degS – Signal transduction histidine-protein kinase/phosphatase DegS, Bacillus subtilis [P13799]

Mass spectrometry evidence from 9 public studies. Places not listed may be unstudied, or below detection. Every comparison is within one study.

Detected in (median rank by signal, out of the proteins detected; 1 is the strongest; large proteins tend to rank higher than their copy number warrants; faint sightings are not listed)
endospores  no. 99 of 140 (1 study)
pellicle biofilm  no. 750 of 2500 (1 study)
cultured cells  no. 660 of 1700 (6 studies, 200 to 1000)
spores  no. 1200 of 1800 (1 study)

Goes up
3% ethanol (60 min) vs untreated [Bacillus subtilis PY79 wild-type cells]: 2.2× (n=3)
3% ethanol (60 min) vs untreated, in stressosome deletion strain [Bacillus subtilis PY79 cells with clean deletion of rsbRA-rsbS and all other stressosome components]: 2.6× (n=3)
3% ethanol (60 min) vs untreated, in rsbRA/rsbS stop-codon strain [Bacillus subtilis PY79 cells with stop codons in rsbRA and rsbS and deletion of other stressosome components]: 1.6× (n=3)
transition phase vs late exponential phase, ymcA deletion [Bacillus subtilis 168 cells grown in LB]: 1.7× (n=4)
transition phase vs late exponential phase, (p)ppGpp0 ymcA double mutant [Bacillus subtilis 168 cells grown in LB]: 2.7× (n=4)
20 h vs 8 h of biofilm growth [pellicle biofilm of Bacillus subtilis NCIB 3610]: 2.9× (n=3)
32 h vs 8 h of biofilm growth [pellicle biofilm of Bacillus subtilis NCIB 3610]: 2.7× (n=3)